# Skeletal muscle proteome of surface-dwelling Astyanax mexicanus (1 to 140 of 842)

Astyanax mexicanus has an eyed surface form living in rivers and several blind cave-adapted populations, and the surface fish serve as the ancestral-type comparison for cavefish biology. This sample is whole skeletal muscle from surface fish taken before an acute treatment, measured by tandem-mass-tag proteomics.

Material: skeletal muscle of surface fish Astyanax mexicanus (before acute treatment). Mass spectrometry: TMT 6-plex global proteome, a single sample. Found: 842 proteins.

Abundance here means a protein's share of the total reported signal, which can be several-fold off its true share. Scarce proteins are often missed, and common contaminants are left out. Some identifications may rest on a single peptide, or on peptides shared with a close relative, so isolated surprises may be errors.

{"Rank": 1, "Id": "XP_022538565.1", "Name": "uncharacterized protein LOC103036502", "Amount (ppm)": 190000}
{"Rank": 2, "Id": "XP_022536101.1", "Name": "nebulin", "Amount (ppm)": 56000}
{"Rank": 3, "Id": "XP_022536182.1", "Name": "titin-like", "Amount (ppm)": 42000}
{"Rank": 4, "Id": "XP_022523517.1", "Name": "myosin heavy chain, fast skeletal muscle-like", "Amount (ppm)": 37000}
{"Rank": 5, "Id": "XP_022536184.1", "Name": "titin", "Amount (ppm)": 36000}
{"Rank": 6, "Id": "XP_007248613.1", "Name": "actin, alpha skeletal muscle 2", "Amount (ppm)": 26000}
{"Rank": 7, "Id": "XP_007235411.1", "Name": "myosin regulatory light chain 2, skeletal muscle isoform", "Amount (ppm)": 25000}
{"Rank": 8, "Id": "XP_022525100.1", "Name": "sarcoplasmic/endoplasmic reticulum calcium ATPase 1", "Amount (ppm)": 21000}
{"Rank": 9, "Id": "XP_007248760.1", "Name": "fructose-bisphosphate aldolase A", "Amount (ppm)": 18000}
{"Rank": 10, "Id": "XP_007261035.1", "Name": "creatine kinase M-type", "Amount (ppm)": 17000}
{"Rank": 11, "Id": "XP_022529565.1", "Name": "myosin-7-like", "Amount (ppm)": 17000}
{"Rank": 12, "Id": "XP_022533810.1", "Name": "alpha-actinin-2", "Amount (ppm)": 13000}
{"Rank": 13, "Id": "XP_022522107.1", "Name": "beta-enolase", "Amount (ppm)": 13000}
{"Rank": 14, "Id": "XP_007239612.1", "Name": "tropomyosin alpha-1 chain isoform X2", "Amount (ppm)": 13000}
{"Rank": 15, "Id": "XP_007246023.1", "Name": "creatine kinase M-type", "Amount (ppm)": 12000}
{"Rank": 16, "Id": "XP_022531824.1", "Name": "glycogen phosphorylase, muscle form", "Amount (ppm)": 11000}
{"Rank": 17, "Id": "XP_007228160.2", "Name": "troponin T, fast skeletal muscle isoforms-like isoform X1", "Amount (ppm)": 11000}
{"Rank": 18, "Id": "XP_007230827.2", "Name": "nucleoside diphosphate kinase A2-like isoform X1", "Amount (ppm)": 11000}
{"Rank": 19, "Id": "XP_007249860.1", "Name": "glyceraldehyde-3-phosphate dehydrogenase", "Amount (ppm)": 9700}
{"Rank": 20, "Id": "XP_007228167.1", "Name": "troponin I, fast skeletal muscle-like", "Amount (ppm)": 9200}
{"Rank": 21, "Id": "XP_015462212.2", "Name": "myosin-binding protein H-like", "Amount (ppm)": 8600}
{"Rank": 22, "Id": "XP_007234897.1", "Name": "myosin light chain 1, skeletal muscle isoform", "Amount (ppm)": 8600}
{"Rank": 23, "Id": "XP_022525302.1", "Name": "myomesin-2", "Amount (ppm)": 8300}
{"Rank": 24, "Id": "XP_022540928.1", "Name": "myomesin-2", "Amount (ppm)": 7900}
{"Rank": 25, "Id": "XP_022538259.1", "Name": "myosin heavy chain, fast skeletal muscle-like", "Amount (ppm)": 7300}
{"Rank": 26, "Id": "XP_007250949.1", "Name": "triosephosphate isomerase", "Amount (ppm)": 7300}
{"Rank": 27, "Id": "XP_007239375.2", "Name": "myosin regulatory light chain 2, skeletal muscle isoform type 2", "Amount (ppm)": 6800}
{"Rank": 28, "Id": "XP_022533356.1", "Name": "M-protein, striated muscle-like isoform X9", "Amount (ppm)": 6600}
{"Rank": 29, "Id": "XP_007256648.2", "Name": "ATP synthase subunit alpha, mitochondrial", "Amount (ppm)": 6500}
{"Rank": 30, "Id": "XP_022522051.1", "Name": "adenylate kinase isoenzyme 1 isoform X1", "Amount (ppm)": 6400}
{"Rank": 31, "Id": "XP_022522113.1", "Name": "ADP/ATP translocase 2", "Amount (ppm)": 6100}
{"Rank": 32, "Id": "XP_007238251.1", "Name": "hemoglobin subunit alpha-like", "Amount (ppm)": 5800}
{"Rank": 33, "Id": "XP_007254547.2", "Name": "isocitrate dehydrogenase", "Amount (ppm)": 5700}
{"Rank": 34, "Id": "XP_007228170.2", "Name": "troponin I, fast skeletal muscle-like", "Amount (ppm)": 5500}
{"Rank": 35, "Id": "XP_022523515.1", "Name": "myosin heavy chain, fast skeletal muscle-like", "Amount (ppm)": 5500}
{"Rank": 36, "Id": "XP_022533432.1", "Name": "myomesin-1-like", "Amount (ppm)": 5500}
{"Rank": 37, "Id": "XP_022541391.1", "Name": "ryanodine receptor 3", "Amount (ppm)": 5400}
{"Rank": 38, "Id": "XP_022531385.1", "Name": "immunoglobulin-like and fibronectin type III domain-containing protein 1 isoform X1", "Amount (ppm)": 5100}
{"Rank": 39, "Id": "XP_007259481.1", "Name": "malate dehydrogenase, mitochondrial", "Amount (ppm)": 5000}
{"Rank": 40, "Id": "XP_022519286.1", "Name": "myosin-binding protein C, fast-type-like", "Amount (ppm)": 4900}
{"Rank": 41, "Id": "XP_007243998.2", "Name": "creatine kinase S-type, mitochondrial", "Amount (ppm)": 4700}
{"Rank": 42, "Id": "XP_022538260.1", "Name": "myosin heavy chain, fast skeletal muscle-like", "Amount (ppm)": 4700}
{"Rank": 43, "Id": "XP_007248270.1", "Name": "phosphoglucomutase-1", "Amount (ppm)": 4100}
{"Rank": 44, "Id": "XP_007239014.1", "Name": "parvalbumin beta", "Amount (ppm)": 3900}
{"Rank": 45, "Id": "XP_022535621.1", "Name": "glucose-6-phosphate isomerase", "Amount (ppm)": 3800}
{"Rank": 46, "Id": "XP_007246665.2", "Name": "pyruvate kinase PKM-like", "Amount (ppm)": 3700}
{"Rank": 47, "Id": "XP_022522241.1", "Name": "phosphoglycerate mutase 2", "Amount (ppm)": 3600}
{"Rank": 48, "Id": "XP_007238250.1", "Name": "hemoglobin subunit beta-1-like", "Amount (ppm)": 3600}
{"Rank": 49, "Id": "XP_007240230.1", "Name": "ATP synthase subunit beta, mitochondrial", "Amount (ppm)": 3400}
{"Rank": 50, "Id": "XP_015460120.1", "Name": "malate dehydrogenase, cytoplasmic", "Amount (ppm)": 3300}
{"Rank": 51, "Id": "XP_007259995.2", "Name": "desmin-like isoform X2", "Amount (ppm)": 3300}
{"Rank": 52, "Id": "XP_007228114.1", "Name": "L-lactate dehydrogenase A chain", "Amount (ppm)": 3100}
{"Rank": 53, "Id": "XP_007256293.1", "Name": "aspartate aminotransferase, mitochondrial", "Amount (ppm)": 2900}
{"Rank": 54, "Id": "XP_007256401.2", "Name": "intermediate filament protein ON3", "Amount (ppm)": 2900}
{"Rank": 55, "Id": "XP_022526322.1", "Name": "AMP deaminase 1 isoform X1", "Amount (ppm)": 2800}
{"Rank": 56, "Id": "XP_007259997.2", "Name": "tubulin alpha chain", "Amount (ppm)": 2800}
{"Rank": 57, "Id": "XP_007259489.2", "Name": "myosin regulatory light chain 2B, cardiac muscle isoform-like", "Amount (ppm)": 2800}
{"Rank": 58, "Id": "XP_022542753.1", "Name": "NAD(P) transhydrogenase, mitochondrial-like", "Amount (ppm)": 2700}
{"Rank": 59, "Id": "XP_022522885.1", "Name": "hemoglobin cathodic subunit alpha-like", "Amount (ppm)": 2600}
{"Rank": 60, "Id": "XP_007251336.1", "Name": "aconitate hydratase, mitochondrial", "Amount (ppm)": 2600}
{"Rank": 61, "Id": "XP_007229600.1", "Name": "myoglobin", "Amount (ppm)": 2400}
{"Rank": 62, "Id": "XP_022529087.1", "Name": "myosin-7-like", "Amount (ppm)": 2100}
{"Rank": 63, "Id": "XP_007238183.1", "Name": "histone H4", "Amount (ppm)": 2100}
{"Rank": 64, "Id": "XP_015462611.2", "Name": "ATP-dependent 6-phosphofructokinase, muscle type-like", "Amount (ppm)": 2100}
{"Rank": 65, "Id": "XP_007242066.2", "Name": "very long-chain specific acyl-CoA dehydrogenase, mitochondrial", "Amount (ppm)": 2000}
{"Rank": 66, "Id": "XP_022528307.1", "Name": "adenylosuccinate synthetase isozyme 1", "Amount (ppm)": 2000}
{"Rank": 67, "Id": "XP_022528372.1", "Name": "sarcoplasmic/endoplasmic reticulum calcium ATPase 1-like isoform X1", "Amount (ppm)": 2000}
{"Rank": 68, "Id": "XP_007256403.2", "Name": "keratin, type II cytoskeletal 8", "Amount (ppm)": 2000}
{"Rank": 69, "Id": "XP_007244525.2", "Name": "phosphoglycerate kinase 1", "Amount (ppm)": 2000}
{"Rank": 70, "Id": "XP_022536185.1", "Name": "titin-like", "Amount (ppm)": 1900}
{"Rank": 71, "Id": "XP_007238433.2", "Name": "apolipoprotein B-100-like", "Amount (ppm)": 1900}
{"Rank": 72, "Id": "XP_007260523.2", "Name": "trifunctional enzyme subunit beta, mitochondrial", "Amount (ppm)": 1900}
{"Rank": 73, "Id": "XP_007232858.1", "Name": "ADP/ATP translocase 1", "Amount (ppm)": 1900}
{"Rank": 74, "Id": "XP_007259063.2", "Name": "lumican", "Amount (ppm)": 1800}
{"Rank": 75, "Id": "XP_022529134.1", "Name": "myosin-1B-like", "Amount (ppm)": 1800}
{"Rank": 76, "Id": "XP_007229650.2", "Name": "pyruvate dehydrogenase E1 component subunit beta, mitochondrial", "Amount (ppm)": 1800}
{"Rank": 77, "Id": "XP_007248797.2", "Name": "myosin light polypeptide 6-like", "Amount (ppm)": 1800}
{"Rank": 78, "Id": "XP_022535061.1", "Name": "ATP synthase F(0) complex subunit B1, mitochondrial", "Amount (ppm)": 1800}
{"Rank": 79, "Id": "XP_022542173.1", "Name": "ryanodine receptor 1 isoform X4", "Amount (ppm)": 1800}
{"Rank": 80, "Id": "XP_007231205.2", "Name": "uncharacterized protein LOC103042602", "Amount (ppm)": 1700}
{"Rank": 81, "Id": "XP_022524403.1", "Name": "vitellogenin-like", "Amount (ppm)": 1700}
{"Rank": 82, "Id": "XP_015458669.2", "Name": "hemopexin-like", "Amount (ppm)": 1600}
{"Rank": 83, "Id": "XP_007246803.1", "Name": "ATP-dependent 6-phosphofructokinase, muscle type-like", "Amount (ppm)": 1600}
{"Rank": 84, "Id": "XP_022529652.1", "Name": "electron transfer flavoprotein subunit beta", "Amount (ppm)": 1600}
{"Rank": 85, "Id": "XP_007251571.2", "Name": "glycerol-3-phosphate dehydrogenase", "Amount (ppm)": 1600}
{"Rank": 86, "Id": "XP_007232629.1", "Name": "citrate synthase, mitochondrial", "Amount (ppm)": 1600}
{"Rank": 87, "Id": "XP_007234886.2", "Name": "myosin light chain 3, skeletal muscle isoform", "Amount (ppm)": 1500}
{"Rank": 88, "Id": "XP_022522691.1", "Name": "obscurin-like", "Amount (ppm)": 1500}
{"Rank": 89, "Id": "XP_022523912.1", "Name": "troponin T, fast skeletal muscle isoforms isoform X1", "Amount (ppm)": 1500}
{"Rank": 90, "Id": "XP_007246351.1", "Name": "alpha-enolase isoform X2", "Amount (ppm)": 1500}
{"Rank": 91, "Id": "XP_007252242.1", "Name": "trifunctional enzyme subunit alpha, mitochondrial-like", "Amount (ppm)": 1400}
{"Rank": 92, "Id": "XP_007243488.1", "Name": "histone H2B 3", "Amount (ppm)": 1400}
{"Rank": 93, "Id": "XP_007255943.2", "Name": "caveolae-associated protein 4", "Amount (ppm)": 1300}
{"Rank": 94, "Id": "XP_007238255.1", "Name": "hemoglobin subunit alpha", "Amount (ppm)": 1300}
{"Rank": 95, "Id": "XP_007260522.2", "Name": "trifunctional enzyme subunit alpha, mitochondrial", "Amount (ppm)": 1300}
{"Rank": 96, "Id": "XP_022526222.1", "Name": "2-oxoglutarate dehydrogenase, mitochondrial isoform X1", "Amount (ppm)": 1200}
{"Rank": 97, "Id": "XP_015463721.2", "Name": "LIM domain-binding protein 3-like", "Amount (ppm)": 1200}
{"Rank": 98, "Id": "XP_007258783.1", "Name": "myozenin-1", "Amount (ppm)": 1200}
{"Rank": 99, "Id": "XP_007238249.1", "Name": "hemoglobin cathodic subunit beta-like", "Amount (ppm)": 1200}
{"Rank": 100, "Id": "XP_015456336.1", "Name": "SH3 domain-binding glutamic acid-rich-like protein isoform X31", "Amount (ppm)": 1200}
{"Rank": 101, "Id": "XP_007227800.1", "Name": "ATP synthase subunit O, mitochondrial", "Amount (ppm)": 1200}
{"Rank": 102, "Id": "XP_022523534.1", "Name": "histone-lysine N-methyltransferase SMYD1", "Amount (ppm)": 1200}
{"Rank": 103, "Id": "XP_007228232.1", "Name": "phosphate carrier protein, mitochondrial isoform X1", "Amount (ppm)": 1100}
{"Rank": 104, "Id": "XP_022525990.1", "Name": "F-actin-capping protein subunit alpha-2-like", "Amount (ppm)": 1100}
{"Rank": 105, "Id": "XP_015460379.1", "Name": "elongation factor 1-alpha-like", "Amount (ppm)": 1100}
{"Rank": 106, "Id": "XP_007231717.2", "Name": "myelin basic protein isoform X1", "Amount (ppm)": 1100}
{"Rank": 107, "Id": "XP_007244580.2", "Name": "peroxiredoxin-5, mitochondrial", "Amount (ppm)": 1100}
{"Rank": 108, "Id": "XP_022531995.1", "Name": "PDZ and LIM domain protein 7 isoform X1", "Amount (ppm)": 1000}
{"Rank": 109, "Id": "XP_007247510.1", "Name": "tubulin beta-4B chain-like", "Amount (ppm)": 1000}
{"Rank": 110, "Id": "XP_007229531.1", "Name": "hydroxyacyl-coenzyme A dehydrogenase, mitochondrial", "Amount (ppm)": 1000}
{"Rank": 111, "Id": "XP_007256761.1", "Name": "F-actin-capping protein subunit beta isoform X2", "Amount (ppm)": 1000}
{"Rank": 112, "Id": "XP_007243387.1", "Name": "keratin, type I cytoskeletal 19-like", "Amount (ppm)": 1000}
{"Rank": 113, "Id": "XP_007236122.1", "Name": "protein-cysteine N-palmitoyltransferase HHAT-like protein isoform X1", "Amount (ppm)": 980}
{"Rank": 114, "Id": "XP_007244058.1", "Name": "cytochrome c oxidase subunit 4 isoform 1, mitochondrial", "Amount (ppm)": 980}
{"Rank": 115, "Id": "XP_007234744.1", "Name": "cytochrome c oxidase subunit NDUFA4-like", "Amount (ppm)": 960}
{"Rank": 116, "Id": "XP_007246576.2", "Name": "electron transfer flavoprotein subunit alpha, mitochondrial", "Amount (ppm)": 960}
{"Rank": 117, "Id": "XP_022526269.1", "Name": "3-ketoacyl-CoA thiolase, mitochondrial", "Amount (ppm)": 950}
{"Rank": 118, "Id": "XP_007256332.2", "Name": "caveolae-associated protein 1", "Amount (ppm)": 950}
{"Rank": 119, "Id": "XP_007248896.1", "Name": "cytochrome c", "Amount (ppm)": 930}
{"Rank": 120, "Id": "XP_022524033.1", "Name": "serotransferrin-like", "Amount (ppm)": 930}
{"Rank": 121, "Id": "XP_022528883.1", "Name": "myosin-7", "Amount (ppm)": 930}
{"Rank": 122, "Id": "XP_022530504.1", "Name": "radixin", "Amount (ppm)": 890}
{"Rank": 123, "Id": "XP_022527669.1", "Name": "annexin A6 isoform X1", "Amount (ppm)": 890}
{"Rank": 124, "Id": "XP_007253177.1", "Name": "ATP synthase subunit d, mitochondrial-like", "Amount (ppm)": 890}
{"Rank": 125, "Id": "XP_022542719.1", "Name": "long-chain specific acyl-CoA dehydrogenase, mitochondrial", "Amount (ppm)": 890}
{"Rank": 126, "Id": "XP_007257748.1", "Name": "fructose-1,6-bisphosphatase isozyme 2 isoform X1", "Amount (ppm)": 880}
{"Rank": 127, "Id": "XP_007243535.2", "Name": "phosphotriesterase-related protein", "Amount (ppm)": 880}
{"Rank": 128, "Id": "XP_022529711.1", "Name": "cytochrome c oxidase subunit 6B1-like", "Amount (ppm)": 860}
{"Rank": 129, "Id": "XP_007258186.2", "Name": "heat shock cognate 71 kDa protein", "Amount (ppm)": 860}
{"Rank": 130, "Id": "XP_022542880.1", "Name": "calsequestrin-1-like, partial", "Amount (ppm)": 840}
{"Rank": 131, "Id": "XP_007240534.1", "Name": "cofilin-2", "Amount (ppm)": 830}
{"Rank": 132, "Id": "XP_007234959.1", "Name": "ATP synthase subunit d, mitochondrial-like", "Amount (ppm)": 830}
{"Rank": 133, "Id": "XP_007259791.2", "Name": "LIM domain-binding protein 3-like", "Amount (ppm)": 830}
{"Rank": 134, "Id": "XP_007230736.1", "Name": "L-lactate dehydrogenase B chain", "Amount (ppm)": 830}
{"Rank": 135, "Id": "XP_022540603.1", "Name": "voltage-dependent anion-selective channel protein 2", "Amount (ppm)": 830}
{"Rank": 136, "Id": "XP_007246606.1", "Name": "dihydrolipoyl dehydrogenase, mitochondrial", "Amount (ppm)": 820}
{"Rank": 137, "Id": "XP_022527109.1", "Name": "ATP synthase subunit gamma, mitochondrial isoform X2", "Amount (ppm)": 820}
{"Rank": 138, "Id": "XP_007233972.2", "Name": "spectrin alpha chain, non-erythrocytic 1 isoform X1", "Amount (ppm)": 820}
{"Rank": 139, "Id": "XP_007245728.1", "Name": "fatty acid-binding protein, heart", "Amount (ppm)": 810}
{"Rank": 140, "Id": "XP_022524003.1", "Name": "annexin A1-like isoform X1", "Amount (ppm)": 810}

Sarcomere proteins dominate, including nebulin, titin, fast skeletal myosin heavy chains, skeletal actin, regulatory light chains and fast troponins, alongside creatine kinase M-type and glycolytic enzymes typical of fast muscle. The single most abundant row is an uncharacterized predicted protein. Hemoglobin reflects blood within the tissue.